Muscle, skeletal receptor tyrosine-protein kinase (Musk) in Mus musculus

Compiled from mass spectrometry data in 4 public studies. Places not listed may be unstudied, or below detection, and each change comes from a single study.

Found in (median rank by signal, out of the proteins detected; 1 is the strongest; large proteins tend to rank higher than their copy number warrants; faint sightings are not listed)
- muscle stem cells  #1500 of 6900 (1 study)
- C2C12 cells  #3700 of 7200 (1 study)

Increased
- 4F mini-oocytes (day 21) vs in vivo fully grown oocytes — oocyte-like cells (mini-oocytes) induced in culture from mouse embryonic stem cells vs fully grown oocytes collected from ovaries of mice — 1.7× (n=3)
- 8F mini-oocytes (day 21) vs in vivo fully grown oocytes — oocyte-like cells (mini-oocytes) induced in culture from mouse embryonic stem cells vs fully grown oocytes collected from ovaries of mice — 2.4× (n=3)
- ERK inhibitor (24 h) vs DMSO — primary myoblasts isolated from mouse gastrocnemius muscle and expanded in culture — 3.7× (n=3)